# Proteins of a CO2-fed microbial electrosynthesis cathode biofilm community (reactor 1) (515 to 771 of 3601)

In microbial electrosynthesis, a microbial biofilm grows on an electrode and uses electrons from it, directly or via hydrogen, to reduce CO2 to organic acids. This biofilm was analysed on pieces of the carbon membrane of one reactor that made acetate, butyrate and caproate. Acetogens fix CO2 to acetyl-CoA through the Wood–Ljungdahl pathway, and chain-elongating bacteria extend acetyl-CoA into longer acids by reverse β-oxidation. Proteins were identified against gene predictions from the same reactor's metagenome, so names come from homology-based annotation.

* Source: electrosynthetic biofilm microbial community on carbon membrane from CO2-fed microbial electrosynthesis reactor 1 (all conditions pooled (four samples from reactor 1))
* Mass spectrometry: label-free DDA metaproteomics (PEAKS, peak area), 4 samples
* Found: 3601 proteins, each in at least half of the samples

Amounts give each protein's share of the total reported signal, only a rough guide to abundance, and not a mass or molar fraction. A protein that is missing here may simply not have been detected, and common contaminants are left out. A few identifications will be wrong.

V-type ATP synthase alpha chain (AGIHAKBB_63308): 190 ppm; Tol-Pal system protein TolQ (AGIHAKBB_97335): 190 ppm; O-acetyl-L-homoserine sulfhydrylase (AGIHAKBB_06762): 190 ppm; 2-aminoadipate transaminase (AGIHAKBB_105755): 190 ppm; Hydrogenase-4 component A (AGIHAKBB_69034): 190 ppm; hypothetical protein (AGIHAKBB_64541): 190 ppm; Glutamate mutase sigma subunit (AGIHAKBB_04983): 190 ppm; Ion-translocating oxidoreductase complex subunit B (AGIHAKBB_28066): 190 ppm; D-apiose isomerase (AGIHAKBB_113181): 190 ppm; Outer membrane protein 40 (AGIHAKBB_56920): 190 ppm; hypothetical protein (AGIHAKBB_19902): 190 ppm; hypothetical protein (AGIHAKBB_04844): 190 ppm; Glycerol kinase (AGIHAKBB_62911): 190 ppm; hypothetical protein (AGIHAKBB_23174): 190 ppm; hypothetical protein (AGIHAKBB_17742): 190 ppm; Molybdate-binding protein ModA (AGIHAKBB_70014): 190 ppm; hypothetical protein (AGIHAKBB_17743): 190 ppm; 2-methylcitrate synthase 1 (AGIHAKBB_63567): 180 ppm.
V-type sodium ATPase subunit B (AGIHAKBB_63309): 180 ppm; Protease HtpX (AGIHAKBB_69845): 180 ppm; hypothetical protein (AGIHAKBB_68740): 180 ppm; Cobalt transport protein CbiM (AGIHAKBB_04495): 180 ppm; Putative serine protease HtrA (AGIHAKBB_67154): 180 ppm; hypothetical protein (AGIHAKBB_46549): 180 ppm; putative protein YxeI (AGIHAKBB_23659): 180 ppm; Pyruvate carboxylase (AGIHAKBB_06295): 180 ppm; hypothetical protein (AGIHAKBB_19903): 180 ppm; Ubiquinone biosynthesis O-methyltransferase mitochondrial (AGIHAKBB_04485): 180 ppm; hypothetical protein (AGIHAKBB_28020): 170 ppm; Cold shock protein CspB (AGIHAKBB_05079): 170 ppm, detected in 3 of 4; hypothetical protein (AGIHAKBB_64939): 170 ppm; hypothetical protein (AGIHAKBB_28316): 170 ppm; hypothetical protein (AGIHAKBB_69057): 170 ppm; Short-chain-enoyl-CoA hydratase (AGIHAKBB_109300): 170 ppm; Na(+)-translocating ferredoxin:NAD(+) oxidoreductase complex subunit B (AGIHAKBB_69092): 170 ppm; NADP-reducing hydrogenase subunit HndA (AGIHAKBB_20049): 170 ppm.
hypothetical protein (AGIHAKBB_76863): 170 ppm, detected in 3 of 4; 30S ribosomal protein S5 (AGIHAKBB_68110): 170 ppm; hypothetical protein (AGIHAKBB_79614): 170 ppm; Alkaline shock protein 23 (AGIHAKBB_69715): 170 ppm, detected in 3 of 4; Glutamate mutase sigma subunit (AGIHAKBB_65438): 170 ppm; hypothetical protein (AGIHAKBB_116739): 170 ppm; hypothetical protein (AGIHAKBB_66426): 160 ppm; hypothetical protein (AGIHAKBB_64756): 160 ppm; Glutamine synthetase (AGIHAKBB_01584): 160 ppm; Cysteine desulfurase IscS (AGIHAKBB_64946): 160 ppm; NAD-specific glutamate dehydrogenase (AGIHAKBB_76497): 160 ppm; TonB-dependent receptor P3 (AGIHAKBB_114144): 160 ppm; Pyruvate kinase (AGIHAKBB_69902): 160 ppm; hypothetical protein (AGIHAKBB_69390): 160 ppm; Trigger factor (AGIHAKBB_64736): 160 ppm; hypothetical protein (AGIHAKBB_70650): 160 ppm; hypothetical protein (AGIHAKBB_64219): 160 ppm; hypothetical protein (AGIHAKBB_54272): 160 ppm.
hypothetical protein (AGIHAKBB_28141): 160 ppm; DNA-directed RNA polymerase subunit alpha (AGIHAKBB_65228): 160 ppm; Peptide transporter CstA (AGIHAKBB_69526): 160 ppm; PTS-dependent dihydroxyacetone kinase dihydroxyacetone-binding subunit DhaK (AGIHAKBB_17575): 160 ppm; hypothetical protein (AGIHAKBB_67761): 160 ppm; hypothetical protein (AGIHAKBB_95709): 160 ppm; putative aminopeptidase (AGIHAKBB_65015): 160 ppm; hypothetical protein (AGIHAKBB_01032): 160 ppm; DNA-binding protein HU (AGIHAKBB_64986): 160 ppm; hypothetical protein (AGIHAKBB_113458): 160 ppm; hypothetical protein (AGIHAKBB_04484): 160 ppm; hypothetical protein (AGIHAKBB_50281): 160 ppm; Multiple sugar-binding protein (AGIHAKBB_33717): 160 ppm; NADP-reducing hydrogenase subunit HndA (AGIHAKBB_69018): 160 ppm; Adenosylhomocysteinase (AGIHAKBB_69760): 160 ppm; hypothetical protein (AGIHAKBB_69016): 160 ppm; hypothetical protein (AGIHAKBB_26113): 160 ppm; Flavodoxin (AGIHAKBB_37443): 160 ppm.
putative glycerol uptake facilitator protein (AGIHAKBB_00822): 160 ppm; Orotidine 5'-phosphate decarboxylase (AGIHAKBB_23084): 150 ppm; PTS system sorbose-specific EIIC component (AGIHAKBB_97373): 150 ppm; LL-diaminopimelate aminotransferase (AGIHAKBB_67680): 150 ppm; Ornithine carbamoyltransferase catabolic (AGIHAKBB_19726): 150 ppm; 8-methylmenaquinol:fumarate reductase membrane anchor subunit (AGIHAKBB_69013): 150 ppm; 4-hydroxy-tetrahydrodipicolinate synthase (AGIHAKBB_64410): 150 ppm; NAD-reducing hydrogenase HoxS subunit beta (AGIHAKBB_28260): 150 ppm; Fructose-bisphosphate aldolase (AGIHAKBB_15194): 150 ppm; S-adenosylmethionine synthase (AGIHAKBB_69807): 150 ppm; 2-amino-4-deoxychorismate dehydrogenase (AGIHAKBB_23305): 150 ppm; Monoacylglycerol lipase (AGIHAKBB_19845): 150 ppm; Enolase (AGIHAKBB_66161): 150 ppm; hypothetical protein (AGIHAKBB_69086): 150 ppm; hypothetical protein (AGIHAKBB_23756): 150 ppm; Pyrophosphate--fructose 6-phosphate 1-phosphotransferase (AGIHAKBB_68067): 150 ppm; Bifunctional purine biosynthesis protein PurH (AGIHAKBB_17459): 150 ppm; Elongation factor Ts (AGIHAKBB_63228): 140 ppm.
hypothetical protein (AGIHAKBB_28241): 140 ppm, detected in 3 of 4; Acyl-CoA dehydrogenase short-chain specific (AGIHAKBB_111346): 140 ppm; Rubrerythrin-1 (AGIHAKBB_105696): 140 ppm; hypothetical protein (AGIHAKBB_22122): 140 ppm; Adenylosuccinate lyase (AGIHAKBB_67548): 140 ppm; Argininosuccinate synthase (AGIHAKBB_06768): 140 ppm; Propionyl-CoA carboxylase beta chain (AGIHAKBB_69078): 140 ppm; hypothetical protein (AGIHAKBB_96500): 140 ppm; NADH oxidase (AGIHAKBB_68607): 140 ppm; ATP synthase gamma chain (AGIHAKBB_04785): 140 ppm; hypothetical protein (AGIHAKBB_112374): 140 ppm; hypothetical protein (AGIHAKBB_17466): 140 ppm; Glutamate/gamma-aminobutyrate antiporter (AGIHAKBB_20175): 140 ppm; Adenine permease AdeQ (AGIHAKBB_37529): 140 ppm; hypothetical protein (AGIHAKBB_23238): 140 ppm; Periplasmic (AGIHAKBB_05082): 140 ppm; putative transport protein YifK (AGIHAKBB_113397): 130 ppm; hypothetical protein (AGIHAKBB_05517): 130 ppm.
hypothetical protein (AGIHAKBB_87098): 130 ppm; Glutamate-1-semialdehyde 2 1-aminomutase (AGIHAKBB_67175): 130 ppm; Outer membrane protein 40 (AGIHAKBB_18221): 130 ppm; Glycerol uptake facilitator protein (AGIHAKBB_05128): 130 ppm; D-xylose-binding periplasmic protein (AGIHAKBB_33397): 130 ppm; Hydroxypyruvate reductase (AGIHAKBB_66095): 130 ppm; Nucleoside diphosphate kinase (AGIHAKBB_24159): 130 ppm; hypothetical protein (AGIHAKBB_05084): 130 ppm, detected in 3 of 4; putative amino-acid ABC transporter-binding protein (AGIHAKBB_64032): 130 ppm; hypothetical protein (AGIHAKBB_115599): 130 ppm; Chaperone protein DnaK (AGIHAKBB_23243): 130 ppm; hypothetical protein (AGIHAKBB_31259): 130 ppm; hypothetical protein (AGIHAKBB_64659): 130 ppm; Acetate kinase (AGIHAKBB_62830): 130 ppm; Serine-pyruvate aminotransferase (AGIHAKBB_23297): 130 ppm; Quinol oxidase subunit 2 (AGIHAKBB_29741): 130 ppm; Glyceraldehyde-3-phosphate dehydrogenase (AGIHAKBB_33748): 130 ppm; TonB-dependent receptor P26 (AGIHAKBB_109595): 130 ppm.
hypothetical protein (AGIHAKBB_17574): 130 ppm, detected in 3 of 4; 50S ribosomal protein L2 (AGIHAKBB_65254): 130 ppm; Reverse rubrerythrin-1 (AGIHAKBB_52810): 130 ppm; hypothetical protein (AGIHAKBB_19865): 120 ppm; Carbon monoxide dehydrogenase 1 (AGIHAKBB_64802): 120 ppm; Inositol 2-dehydrogenase/D-chiro-inositol 3-dehydrogenase (AGIHAKBB_18918): 120 ppm; Crotonobetainyl-CoA reductase (AGIHAKBB_113696): 120 ppm; hypothetical protein (AGIHAKBB_18920): 120 ppm; hypothetical protein (AGIHAKBB_16992): 120 ppm, detected in 3 of 4; hypothetical protein (AGIHAKBB_23237): 120 ppm; Pyridoxine kinase (AGIHAKBB_68706): 120 ppm; Ethanolamine utilization protein EutM (AGIHAKBB_79259): 120 ppm; Polyribonucleotide nucleotidyltransferase (AGIHAKBB_63399): 120 ppm; hypothetical protein (AGIHAKBB_50210): 120 ppm, detected in 3 of 4; Peptidoglycan-associated lipoprotein (AGIHAKBB_16648): 120 ppm; hypothetical protein (AGIHAKBB_23620): 120 ppm, detected in 3 of 4; 50S ribosomal protein L10 (AGIHAKBB_68083): 120 ppm; hypothetical protein (AGIHAKBB_69015): 120 ppm.
hypothetical protein (AGIHAKBB_113982): 120 ppm; DNA-binding protein HU (AGIHAKBB_96147): 120 ppm, detected in 3 of 4; Ribosome hibernation promotion factor (AGIHAKBB_05080): 120 ppm; Chemotaxis protein CheA (AGIHAKBB_69407): 120 ppm; 4-hydroxy-tetrahydrodipicolinate synthase (AGIHAKBB_113536): 120 ppm; NAD-specific glutamate dehydrogenase (AGIHAKBB_48563): 120 ppm; Desulfoferrodoxin (AGIHAKBB_35465): 120 ppm; DNA-directed RNA polymerase subunit alpha (AGIHAKBB_68121): 120 ppm; hypothetical protein (AGIHAKBB_67583): 120 ppm; hypothetical protein (AGIHAKBB_102026): 120 ppm; hypothetical protein (AGIHAKBB_38459): 120 ppm; hypothetical protein (AGIHAKBB_15913): 120 ppm; Anaerobic nitric oxide reductase flavorubredoxin (AGIHAKBB_97141): 120 ppm; Xylulose kinase (AGIHAKBB_63739): 120 ppm; Phosphate acetyltransferase (AGIHAKBB_37109): 110 ppm; Acetylglutamate kinase (AGIHAKBB_68137): 110 ppm; Chemotaxis protein CheV (AGIHAKBB_67607): 110 ppm; Protein LemA (AGIHAKBB_28457): 110 ppm.
Methenyltetrahydrofolate cyclohydrolase (AGIHAKBB_06273): 110 ppm; Iron-sulfur cluster assembly scaffold protein IscU (AGIHAKBB_64945): 110 ppm; L-ribulose-5-phosphate 4-epimerase (AGIHAKBB_19672): 110 ppm; TonB-dependent receptor SusC (AGIHAKBB_16775): 110 ppm; Short-chain-enoyl-CoA hydratase (AGIHAKBB_64968): 110 ppm; Ribosome-recycling factor (AGIHAKBB_63242): 110 ppm; Oligopeptide transport system permease protein OppC (AGIHAKBB_66091): 110 ppm; hypothetical protein (AGIHAKBB_23679): 110 ppm; Sirohydrochlorin cobaltochelatase (AGIHAKBB_68269): 110 ppm, detected in 3 of 4; 30S ribosomal protein S6 (AGIHAKBB_65886): 110 ppm; Thioredoxin C-1 (AGIHAKBB_65933): 110 ppm; Apulose-4-phosphate transketolase subunit B (AGIHAKBB_05093): 110 ppm; Methyl-accepting chemotaxis protein McpA (AGIHAKBB_68357): 110 ppm; hypothetical protein (AGIHAKBB_04984): 110 ppm; Bifunctional F420 biosynthesis protein FbiB (AGIHAKBB_63339): 110 ppm; V-type sodium ATPase subunit D (AGIHAKBB_63514): 110 ppm; Delta-aminolevulinic acid dehydratase (AGIHAKBB_19929): 110 ppm; 6 7-dimethyl-8-ribityllumazine synthase (AGIHAKBB_69787): 110 ppm.
Aminopeptidase T (AGIHAKBB_04933): 110 ppm; hypothetical protein (AGIHAKBB_23519): 110 ppm; Superoxide dismutase (AGIHAKBB_39935): 110 ppm; 3-isopropylmalate dehydrogenase (AGIHAKBB_67323): 110 ppm; TonB-dependent receptor SusC (AGIHAKBB_107843): 110 ppm; hypothetical protein (AGIHAKBB_28577): 110 ppm; Imidazole glycerol phosphate synthase subunit HisH (AGIHAKBB_65594): 110 ppm; Glycerol dehydrogenase (AGIHAKBB_105115): 110 ppm; Lactate racemase (AGIHAKBB_115570): 110 ppm; ATP synthase subunit beta (AGIHAKBB_45460): 110 ppm; ATP synthase subunit beta (AGIHAKBB_34528): 110 ppm; hypothetical protein (AGIHAKBB_04815): 110 ppm, detected in 2 of 4; 2-oxoglutarate oxidoreductase subunit KorB (AGIHAKBB_06102): 110 ppm; sn-glycerol-3-phosphate-binding periplasmic protein UgpB (AGIHAKBB_31447): 110 ppm, detected in 3 of 4; hypothetical protein (AGIHAKBB_28244): 110 ppm; Sulfite reductase dissimilatory-type subunit gamma (AGIHAKBB_111364): 110 ppm; Periplasmic nitrate reductase (AGIHAKBB_28148): 110 ppm; hypothetical protein (AGIHAKBB_40998): 110 ppm.
Protein FixB (AGIHAKBB_65631): 110 ppm; hypothetical protein (AGIHAKBB_24161): 110 ppm; Membrane lipoprotein TmpC (AGIHAKBB_02751): 110 ppm; Bacterial non-heme ferritin (AGIHAKBB_24099): 110 ppm; Dihydroxy-acid dehydratase (AGIHAKBB_105540): 110 ppm; Polyamine aminopropyltransferase (AGIHAKBB_04932): 110 ppm, detected in 3 of 4; ATP-dependent zinc metalloprotease FtsH (AGIHAKBB_68011): 110 ppm; Desulfoferrodoxin (AGIHAKBB_10654): 100 ppm, detected in 3 of 4; hypothetical protein (AGIHAKBB_63389): 100 ppm; Aminopeptidase C (AGIHAKBB_72695): 100 ppm, detected in 3 of 4; Acyl carrier protein (AGIHAKBB_69338): 100 ppm, detected in 3 of 4; Rubrerythrin (AGIHAKBB_58877): 100 ppm; Apulose-4-phosphate transketolase subunit A (AGIHAKBB_65389): 100 ppm; Alkyl hydroperoxide reductase C (AGIHAKBB_14171): 100 ppm, detected in 3 of 4; hypothetical protein (AGIHAKBB_64797): 100 ppm, detected in 3 of 4; Zinc-transporting ATPase (AGIHAKBB_05572): 100 ppm; UDP-4-amino-4-deoxy-L-arabinose--oxoglutarate aminotransferase (AGIHAKBB_18955): 100 ppm; hypothetical protein (AGIHAKBB_67582): 100 ppm.
Phosphomannomutase/phosphoglucomutase (AGIHAKBB_19727): 100 ppm; L-methionine gamma-lyase (AGIHAKBB_04291): 100 ppm; Fumarate reductase iron-sulfur subunit (AGIHAKBB_01938): 100 ppm; V-type sodium ATPase subunit G (AGIHAKBB_63511): 100 ppm; L-methionine gamma-lyase (AGIHAKBB_25355): 100 ppm; Thioredoxin (AGIHAKBB_95516): 100 ppm; Beta-lactam-inducible penicillin-binding protein (AGIHAKBB_63587): 100 ppm; Cysteine synthase (AGIHAKBB_06153): 100 ppm; hypothetical protein (AGIHAKBB_22123): 99 ppm; Phosphate-binding protein PstS 1 (AGIHAKBB_37146): 99 ppm; Quinol oxidase subunit 1 (AGIHAKBB_29743): 99 ppm; NAD-specific glutamate dehydrogenase (AGIHAKBB_40618): 99 ppm; Elongation factor P (AGIHAKBB_64699): 99 ppm; hypothetical protein (AGIHAKBB_35442): 98 ppm, detected in 3 of 4; hypothetical protein (AGIHAKBB_109086): 98 ppm; Quinone reductase (AGIHAKBB_05770): 98 ppm; Bifunctional F420 biosynthesis protein FbiB (AGIHAKBB_69604): 98 ppm; Na(+)-translocating NADH-quinone reductase subunit F (AGIHAKBB_69008): 98 ppm.
Fructose-bisphosphate aldolase (AGIHAKBB_64519): 98 ppm; 2 3-bisphosphoglycerate-independent phosphoglycerate mutase (AGIHAKBB_19834): 97 ppm; hypothetical protein (AGIHAKBB_00246): 96 ppm; hypothetical protein (AGIHAKBB_21138): 96 ppm; 50S ribosomal protein L4 (AGIHAKBB_68094): 96 ppm; Protein GrpE (AGIHAKBB_69565): 96 ppm; 2-methoxy-6-polyprenyl-1 4-benzoquinol methylase mitochondrial (AGIHAKBB_04454): 96 ppm; hypothetical protein (AGIHAKBB_23762): 95 ppm; Glutamine synthetase (AGIHAKBB_28157): 95 ppm; Imidazole glycerol phosphate synthase subunit HisF (AGIHAKBB_65596): 95 ppm; 60 kDa chaperonin 5 (AGIHAKBB_50216): 95 ppm; ATP phosphoribosyltransferase (AGIHAKBB_65590): 95 ppm; hypothetical protein (AGIHAKBB_64218): 94 ppm; Malate synthase A (AGIHAKBB_59325): 94 ppm; hypothetical protein (AGIHAKBB_96499): 94 ppm; hypothetical protein (AGIHAKBB_23381): 94 ppm; Membrane lipoprotein TmpC (AGIHAKBB_94497): 94 ppm; Serine/threonine-protein kinase PrkC (AGIHAKBB_64474): 94 ppm.
hypothetical protein (AGIHAKBB_68588): 94 ppm; 60 kDa chaperonin (AGIHAKBB_24245): 93 ppm; 30S ribosomal protein S2 (AGIHAKBB_23641): 93 ppm; putative protein (AGIHAKBB_63116): 92 ppm; Glycerol kinase (AGIHAKBB_05129): 92 ppm.